# YDL180W – Uncharacterized membrane protein YDL180W in Saccharomyces cerevisiae

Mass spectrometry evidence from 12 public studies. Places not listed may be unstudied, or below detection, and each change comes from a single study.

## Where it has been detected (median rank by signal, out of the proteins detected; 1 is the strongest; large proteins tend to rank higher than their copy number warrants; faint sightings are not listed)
cultured cells | no. 2500 of 4100 (4 studies, 2300 to 2900)

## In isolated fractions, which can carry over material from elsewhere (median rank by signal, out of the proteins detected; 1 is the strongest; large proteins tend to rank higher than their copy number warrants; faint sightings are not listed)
cultured cells, vacuolar membrane | no. 560 of 2600 (1 study)
cultured cells, vacuoles | no. 570 of 2100 (1 study)

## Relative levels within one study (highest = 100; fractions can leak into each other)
fractions of cultured cells: 6,000 g pellet 100, 3,000 g pellet 49, 12,000 g pellet 42, 1,000 g pellet 26, down to 24,000 g pellet 6

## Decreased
Zeocin vs untreated, in arp8 deletion cells — whole-cell extract of alpha-factor G1-arrested Saccharomyces cerevisiae cells — 1.3x (n=3)

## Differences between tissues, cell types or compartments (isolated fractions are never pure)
Elo3-isolated ER membranes vs whole cell lysate — Saccharomyces cerevisiae cells expressing Elo3 bait grown in SCD complete medium — 31x higher (n=3)
Rtn1-isolated ER membranes vs whole cell lysate — Saccharomyces cerevisiae cells expressing Rtn1 bait grown in SCD complete medium — 29x higher (n=3)

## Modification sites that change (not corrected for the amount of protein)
S214 phosphorylation (Q12301): nitrogen starvation vs exponential growth, wild type — Saccharomyces cerevisiae wild-type cells grown in synthetic dextrose complete medium — 4.2x higher (n=6)
S225 phosphorylation (Q12301): 8 days of starvation vs exponential growth, both untreated — Saccharomyces cerevisiae cells grown in SD medium — 11x higher (n=3)
S225 phosphorylation (Q12301): heat shock vs exponential growth, both untreated — Saccharomyces cerevisiae cells grown in SD medium — 10x higher (n=3)
S225 phosphorylation (Q12301): nitrogen starvation vs exponential growth, wild type — Saccharomyces cerevisiae wild-type cells grown in synthetic dextrose complete medium — 1.9x higher (n=6)
S243 phosphorylation (Q12301): nitrogen starvation vs exponential growth, wild type — Saccharomyces cerevisiae wild-type cells grown in synthetic dextrose complete medium — 19x higher (n=6)
S250 phosphorylation (Q12301): rapamycin for 1 h vs untreated, in npr1 deletion cells — Saccharomyces cerevisiae cells grown in synthetic dextrose complete medium — 3.8x higher (n=3)
S250 phosphorylation (Q12301): nitrogen starvation vs exponential growth, wild type — Saccharomyces cerevisiae wild-type cells grown in synthetic dextrose complete medium — 1.5x lower (n=6)
T212 phosphorylation (Q12301): nitrogen starvation vs exponential growth, wild type — Saccharomyces cerevisiae wild-type cells grown in synthetic dextrose complete medium — 2.3x higher (n=6)
T290 phosphorylation (Q12301): nitrogen starvation vs exponential growth, wild type — Saccharomyces cerevisiae wild-type cells grown in synthetic dextrose complete medium — 7.3x higher (n=6)